**Francisella tularensis FTN_0831 (ATP-dependent RNA helicase) [A0Q654]**

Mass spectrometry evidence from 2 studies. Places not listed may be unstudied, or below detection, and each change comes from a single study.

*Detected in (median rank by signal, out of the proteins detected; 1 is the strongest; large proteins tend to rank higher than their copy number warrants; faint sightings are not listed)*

* cultured cells — no. 370 of 1300 (1 study)

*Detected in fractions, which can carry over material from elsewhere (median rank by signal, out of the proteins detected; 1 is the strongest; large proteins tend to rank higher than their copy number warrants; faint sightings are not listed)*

* cultured cells, membranes — no. 140 of 1100 (1 study)

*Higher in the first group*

* lpxL null mutant vs wild type, both at 21 °C — membrane-enriched fraction of Francisella tularensis subsp. novicida U112 cultures — 1.5× (n=3)

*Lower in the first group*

* lpxD1 null mutant vs wild type, both at 21 °C — membrane-enriched fraction of Francisella tularensis subsp. novicida U112 cultures — 1.7× (n=3)
* lpxD1 null mutant vs wild type, both at 25 °C — membrane-enriched fraction of Francisella tularensis subsp. novicida U112 cultures — 1.7× (n=3)